## ATP5 (ATP synthase subunit 5, mitochondrial), Candida albicans

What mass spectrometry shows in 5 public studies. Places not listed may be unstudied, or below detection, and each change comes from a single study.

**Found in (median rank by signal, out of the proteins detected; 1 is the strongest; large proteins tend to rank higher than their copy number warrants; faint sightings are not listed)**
- cultured cells [no. 290 of 3600 (3 studies, 230 to 360)]
- bone marrow-derived macrophages (Mus musculus with Candida albicans) [no. 530 of 9300 (1 study)]

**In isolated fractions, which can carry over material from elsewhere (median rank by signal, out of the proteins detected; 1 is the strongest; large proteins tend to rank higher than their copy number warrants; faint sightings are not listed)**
- cultured cells, mitochondria [no. 40 of 2000 (1 study)]

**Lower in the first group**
- Candida albicans cells; 15 min copper stress vs before copper, wild type: 1.7× (n=3)